# 2-Deoxyribose 5-phosphate

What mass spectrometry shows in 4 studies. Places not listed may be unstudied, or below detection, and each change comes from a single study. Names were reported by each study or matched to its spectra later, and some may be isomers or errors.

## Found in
  feces (Homo sapiens) | 1 study
  blood serum (Homo sapiens) | 1 study
  red blood cells (Homo sapiens) | 1 study
  cultured cells (Streptococcus gordonii) | 1 study
  cultured cells (Streptococcus mutans) | 1 study
  cultured cells (Streptococcus oralis) | 1 study